**Homo sapiens SHCBP1 – SHC SH2 domain-binding protein 1 (entries 1 to 210 of 421)**

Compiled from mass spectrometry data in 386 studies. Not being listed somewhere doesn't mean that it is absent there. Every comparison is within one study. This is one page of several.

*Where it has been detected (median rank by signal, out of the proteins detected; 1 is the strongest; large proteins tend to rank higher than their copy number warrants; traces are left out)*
OVCAR-8 cells [rank 690 of 6600 (1 study)]
LM2 cells [rank 820 of 7400 (1 study)]
Flp-In T-REx 293 cells [rank 890 of 8300 (1 study)]
1BR3-hTERT cells [rank 1300 of 7400 (1 study)]
TIG-3 cells [rank 1300 of 6700 (1 study)]
1321N1 cells [rank 1800 of 11000 (1 study)]
pancreatic stellate cells [rank 1300 of 4200 (1 study)]
HCCLM3 cells [rank 1600 of 5800 (1 study)]
UM-UC-3 cells [rank 1600 of 5200 (1 study)]
epithelial cells [rank 1200 of 2900 (1 study)]
NALM-6 cells [rank 2100 of 8100 (1 study)]
HLE-B3 cells [rank 1600 of 4600 (1 study)]
BT-20 cells [rank 2100 of 8100 (1 study)]
U251 cells [rank 1800 of 5400 (3 studies, 1500 to 1900)]
DU145 cells [rank 1900 of 6200 (2 studies, 1500 to 2300)]
colon cancer cells [rank 1900 of 6100 (1 study)]
OECM-1 cells [rank 2000 of 6700 (1 study)]
glioblastoma cells [rank 2100 of 7200 (1 study)]
LN-18 cells [rank 1200 of 2300 (1 study)]
MEL202 R625G-DEG cells [rank 2300 of 7900 (1 study)]
giant cell tumor of bone cells [rank 2200 of 7000 (1 study)]
cultured cancer cells [rank 2400 of 8300 (1 study)]
soleus muscle [rank 2000 of 5800 (1 study)]
SaOS-2 cells [rank 2200 of 7000 (1 study)]
osteosarcoma cells [rank 2300 of 7100 (1 study)]
OV81.2 cells [rank 2300 of 7200 (1 study)]
OCI-Ly1 cells [rank 2500 of 7900 (1 study)]
KBM-7 cells [rank 2400 of 7500 (1 study)]
SCaBER cells [rank 2100 of 5400 (1 study)]
HMC3 cells [rank 2600 of 8100 (2 studies, 2100 to 3000)]
EGI-1 cells [rank 2200 of 5800 (1 study)]
cervical squamous cell carcinoma cells [rank 2300 of 6300 (1 study)]
LX-2 cells [rank 2500 of 7300 (2 studies, 1200 to 3800)]
tumor pericytes [rank 2200 of 5600 (1 study)]
JJN-3 cells [rank 2700 of 8400 (1 study)]
LM3 cells [rank 2100 of 5300 (1 study)]
BJ-5ta cells [rank 2400 of 6400 (1 study)]
U1 cells (Homo sapiens with Human immunodeficiency virus 1) [rank 2400 of 6400 (1 study)]
OE33 cells [rank 2200 of 5500 (1 study)]
AC16 cells [rank 2400 of 6500 (2 studies)]
U2OS cells [rank 2500 of 6700 (12 studies, middle half 1900 to 3100)]
A549 cells (Homo sapiens with Simian adenovirus Y25 with Severe acute respiratory syndrome coronavirus 2) [rank 2400 of 6400 (1 study)]
lymphoma cell lines [rank 2900 of 9100 (1 study)]
low-grade serous ovarian cancer cells [rank 1800 of 3400 (1 study)]
SK-MEL-2 cells [rank 2500 of 6600 (1 study)]
BLM cells [rank 2700 of 7700 (1 study)]
HUVEC-CS cells [rank 2400 of 5900 (1 study)]
NCI-H929 cells [rank 2900 of 8500 (1 study)]
LPS141 cells [rank 2500 of 6600 (1 study)]
MelJuSo cells [rank 2500 of 6700 (1 study)]
HCT-15 cells [rank 2300 of 5400 (1 study)]
HL-60 cells [rank 2400 of 5900 (1 study)]
HaCaT cells [rank 2900 of 8400 (3 studies, 2500 to 5600)]
HFFF-TERT fibroblasts (Homo sapiens with Vaccinia virus) [rank 2700 of 6900 (2 studies, 2600 to 2800)]
pancreatic duct-like organoids [rank 2000 of 3900 (1 study)]
A375 cells [rank 2600 of 6200 (5 studies, 1800 to 3100)]
U-87 MG cells [rank 2900 of 7900 (2 studies, 2400 to 3400)]
RPMI-8226 cells [rank 2600 of 6200 (2 studies, 1900 to 3200)]
AC16 cells (Homo sapiens with Severe acute respiratory syndrome coronavirus 2) [rank 2200 of 4400 (1 study)]
A549 cells (Homo sapiens with Human adenovirus C serotype 5) [rank 2500 of 5600 (1 study)]
MM.1S cells [rank 2700 of 6800 (5 studies, 1600 to 3000)]
A1847 cells [rank 2200 of 4400 (1 study)]
CHME3 cells [rank 2100 of 3800 (1 study)]
HT-1080 cells [rank 2700 of 6200 (4 studies, 2600 to 2900)]
THP-1 cells [rank 2700 of 6000 (7 studies, 830 to 3700)]
luminal progenitor cells [rank 2600 of 5800 (1 study)]
HMEC-1 cells [rank 2000 of 3300 (1 study)]
HAP1 cells [rank 2900 of 7100 (10 studies, middle half 2800 to 3600)]
HCT116 cells [rank 2800 of 6700 (15 studies, middle half 2500 to 3600)]
Flp-In 293 cells [rank 3000 of 7700 (1 study)]
Hs 578T cells [rank 2600 of 5500 (1 study)]
LS1034 cells [rank 3100 of 7900 (1 study)]
bone marrow mesenchymal stem cells [rank 3000 of 7100 (1 study)]
KM12 cells [rank 2600 of 5500 (2 studies, 2300 to 2900)]
H1299 cells [rank 3100 of 7500 (2 studies, 2300 to 3900)]
fibroblasts [rank 3100 of 7300 (3 studies, 2200 to 3200)]
imBMEP-A cells [rank 2200 of 3500 (1 study)]
MFM223 and MDA-MB-231 cells [rank 3100 of 6900 (1 study)]
fibroblasts (Homo sapiens with Murine respirovirus) [rank 3100 of 7300 (1 study)]
HFFF-TERT fibroblasts [rank 3100 of 6900 (2 studies)]
H4 cells [rank 2600 of 5100 (1 study)]
SNU-423 cells [rank 3000 of 6600 (1 study)]
EA.hy926 cells [rank 3300 of 7900 (2 studies, 3200 to 3400)]
SK-MEL-28 cells [rank 3900 of 11000 (1 study)]
A549 cells (Homo sapiens with Influenza A virus) [rank 3500 of 8600 (3 studies, 3100 to 5900)]
HaCaT cells (Homo sapiens with Human alphaherpesvirus 1) [rank 2900 of 5800 (1 study)]
T47D cells [rank 3200 of 6900 (1 study)]
Jurkat cells [rank 3100 of 6700 (8 studies, middle half 2200 to 4100)]
NCI-H2030 cells [rank 2900 of 5600 (2 studies, 2700 to 3000)]
HFFF2 cells (Homo sapiens with Human betaherpesvirus 5) [rank 3200 of 6800 (1 study)]
Ewing sarcoma cells [rank 3300 of 7300 (1 study)]
osteoblasts [rank 3300 of 7100 (1 study)]
MDA-MB-468 cells [rank 3600 of 8800 (2 studies, 3300 to 4000)]
Caki-1 cells [rank 2200 of 3400 (1 study)]
A431 cells [rank 3500 of 8000 (2 studies, 2600 to 4400)]
MEG-01 cells [rank 3400 of 7400 (1 study)]
hTERT RPE-1 cells [rank 3500 of 7800 (2 studies, 2100 to 4800)]
GAMG cells [rank 3300 of 7000 (2 studies, 3100 to 3500)]
CD8+ CAR-T cells [rank 3200 of 6400 (1 study)]
NCI-H1650 cells [rank 2300 of 3300 (1 study)]
GP2d cells [rank 3100 of 6200 (1 study)]
MOLT-4 cells [rank 3000 of 5600 (2 studies, 2500 to 3400)]
SNU-387 cells [rank 3200 of 6300 (2 studies, 2400 to 4000)]
SK-MEL-147 cells [rank 3600 of 8000 (1 study)]
ES-2 cells [rank 2800 of 4800 (1 study)]
RKO cells [rank 3100 of 5900 (5 studies, 2600 to 3600)]
SUM159PT cells [rank 3100 of 6000 (4 studies, 2300 to 4000)]
fibroblasts (Homo sapiens with Human betaherpesvirus 5) [rank 3300 of 6900 (1 study)]
H460 cells [rank 3300 of 6500 (1 study)]
NCI-H1975 cells [rank 3600 of 7900 (1 study)]
A549 cells [rank 3400 of 7100 (18 studies, middle half 3000 to 4000)]
MRC-5 cells [rank 2400 of 3500 (1 study)]
SKM-1 cells [rank 3200 of 6000 (1 study)]
A673 cells [rank 3300 of 6300 (1 study)]
JHOC-5 cells [rank 3400 of 6900 (2 studies, 3300 to 3600)]
MDA-MB-231 cells [rank 3300 of 6300 (16 studies, middle half 2500 to 3700)]
HEL92.1.7 cells [rank 3200 of 5800 (1 study)]
MCF7 cells [rank 3600 of 7600 (9 studies, middle half 3000 to 3900)]
22Rv1 cells [rank 3200 of 6000 (3 studies, 2800 to 4700)]
SKOV3-IP1 cells [rank 3300 of 6300 (1 study)]
Calu-3 cells [rank 3600 of 7400 (1 study)]
Huh7 cells (Homo sapiens with Severe acute respiratory syndrome coronavirus 2) [rank 3700 of 7600 (1 study)]
143B cells [rank 2900 of 4500 (1 study)]
Hep3B2.1-7 cells [rank 3400 of 6600 (1 study)]
MIA PaCa-2 cells [rank 3300 of 6100 (7 studies, 1700 to 4600)]
SK-OV-3 cells [rank 3000 of 4900 (1 study)]
THP-1 cells (Homo sapiens with Semliki Forest virus) [rank 3000 of 4900 (1 study)]
BT-549 cells [rank 3600 of 7200 (2 studies, 2900 to 4400)]
SNU-C5 cells (Homo sapiens with Escherichia coli) [rank 4100 of 9100 (1 study)]
placenta barrier model [rank 3600 of 7000 (1 study)]
SW1990 cells [rank 3600 of 7000 (1 study)]
H441 cells [rank 3900 of 7700 (2 studies, 3700 to 4000)]
cancer cell lines [rank 3700 of 6900 (2 studies, 2400 to 4900)]
AsPC-1 cells [rank 3600 of 6700 (1 study)]
A549-ACE2 cells [rank 3500 of 6300 (1 study)]
germinal vesicle oocytes [rank 3400 of 6000 (1 study)]
RCC4 cells [rank 3500 of 6300 (1 study)]
OV231 cells [rank 3800 of 7200 (1 study)]
SNU-C5 cells [rank 4000 of 8000 (1 study)]
HPNE cells [rank 3100 of 4900 (1 study)]
K562 cells [rank 3700 of 6900 (16 studies, middle half 3300 to 4200)]
KMS-34 cells [rank 3100 of 4700 (1 study)]
foreskin fibroblasts [rank 3100 of 4800 (1 study)]
Huh7 cells [rank 3900 of 7500 (8 studies, middle half 3300 to 4600)]
HT-29 cells [rank 3900 of 7500 (1 study)]
T cells [rank 3000 of 4400 (1 study)]
BE(2)-C cells [rank 4000 of 7400 (1 study)]
T-ALL cells [rank 4000 of 7500 (1 study)]
testis [rank 3500 of 5700 (1 study)]
Panc 10.05 cells [rank 3400 of 5500 (1 study)]
293T cells [rank 4100 of 7600 (1 study)]
renal proximal tubular epithelial cells (Homo sapiens with BK polyomavirus) [rank 4100 of 7500 (1 study)]
SD-1 cells [rank 3500 of 5700 (1 study)]
glioma stem cells [rank 4300 of 8500 (2 studies, 3600 to 5000)]
293T cells (Homo sapiens with Severe acute respiratory syndrome coronavirus 2) [rank 4100 of 7600 (1 study)]
MV4-11 cells [rank 4000 of 7000 (4 studies, 2400 to 5800)]
ML-2 cells [rank 3600 of 5800 (1 study)]
WM239A cells [rank 4000 of 7200 (1 study)]
MDA-MB-231-LM2 cells [rank 3500 of 5600 (1 study)]
Panc-1 cells [rank 3900 of 6600 (5 studies, 1700 to 4100)]
HEK293 cells [rank 4200 of 7800 (14 studies, middle half 3300 to 4700)]
SK-N-BE(2) cells (Homo sapiens with Human alphaherpesvirus 3) [rank 3600 of 5600 (1 study)]
D283 Med cells [rank 4700 of 9600 (1 study)]
HMy2.C1R cells [rank 4200 of 7700 (1 study)]
NCI-H1568 cells [rank 4000 of 7200 (1 study)]
Burkitt lymphoma tumor [rank 3400 of 4900 (1 study)]
ovarian clear cell carcinoma cells [rank 3800 of 6100 (1 study)]
HEK293T cells [rank 4200 of 7300 (14 studies, middle half 3700 to 4500)]
HFF-1 cells (Homo sapiens with Human betaherpesvirus 5) [rank 3500 of 5100 (1 study)]
A375R cells [rank 3700 of 5600 (1 study)]
cholangiocytes [rank 4300 of 7500 (1 study)]
trophectoderm-like cells [rank 4600 of 8600 (1 study)]
U-937 cells [rank 3900 of 6400 (3 studies, 2000 to 4100)]
NCI-H292 cells [rank 3800 of 6000 (1 study)]
vertebra bone marrow [rank 3600 of 5400 (1 study)]
SH-SY5Y cells [rank 4700 of 8900 (2 studies, 3700 to 5600)]
cancer-associated fibroblasts [rank 4000 of 6700 (2 studies, 3400 to 4700)]
A549-ACE2 cells (Homo sapiens with Severe acute respiratory syndrome coronavirus 2) [rank 3900 of 6300 (1 study)]
2-cell embryo [rank 3900 of 6100 (1 study)]
A2780 cells [rank 4400 of 7600 (2 studies, 4200 to 4600)]
HFFF-TERT fibroblasts (Homo sapiens with Human betaherpesvirus 5) [rank 4000 of 6200 (1 study)]
OPM-2 cells [rank 4500 of 8100 (1 study)]
A549-hACE2 cells (Homo sapiens with Severe acute respiratory syndrome coronavirus 2) [rank 4100 of 6700 (1 study)]
induced pluripotent stem cells [rank 4500 of 7900 (6 studies, 2600 to 6100)]
OCI-AML3 cells [rank 3900 of 6000 (1 study)]
urothelial cells (Homo sapiens with BK polyomavirus) [rank 4400 of 7500 (1 study)]
LP-1 cells [rank 4600 of 8100 (1 study)]
HepG2 cells [rank 4600 of 8200 (5 studies, 3000 to 5600)]
dermal microvascular endothelial cells [rank 4200 of 6700 (2 studies, 3600 to 4800)]
Caco-2 cells (Homo sapiens with Severe acute respiratory syndrome coronavirus 2) [rank 4400 of 7400 (1 study)]
KG-1 cells [rank 4000 of 6000 (1 study)]
UT-7 cells [rank 3900 of 5900 (1 study)]
PC-3 cells [rank 4400 of 7500 (3 studies, 2600 to 6200)]
DLD-1 cells [rank 4900 of 9300 (2 studies, 4400 to 5500)]
SW480 cells [rank 4600 of 8200 (4 studies, 4000 to 5200)]
Caco-2 cells [rank 4300 of 7100 (2 studies, 4300 to 4400)]
NB1 cells [rank 4700 of 8300 (2 studies, 4100 to 5300)]
Calu-3 cells (Homo sapiens with Severe acute respiratory syndrome coronavirus 2) [rank 4400 of 7400 (2 studies, 3900 to 5000)]
K029A cells [rank 4200 of 6600 (1 study)]
Ramos cells [rank 4200 of 6700 (2 studies, 4000 to 4500)]
T-REx-293 cells [rank 4900 of 8900 (1 study)]
A549-hACE2 cells [rank 4300 of 6700 (1 study)]
cultured breast cell line [rank 4400 of 6900 (1 study)]
renal proximal tubular epithelial cells [rank 4600 of 7500 (1 study)]
PL-21 cells [rank 4000 of 5700 (1 study)]
LNCaP cells [rank 4700 of 7800 (2 studies, 3600 to 5800)]
gastric cancer cell lines [rank 4600 of 7500 (1 study)]
GSC456 glioblastoma stem cells [rank 4500 of 7000 (1 study)]
SW620 cells [rank 4600 of 7300 (2 studies, 4100 to 5100)]
CD4+ T cells [rank 4700 of 7700 (2 studies)]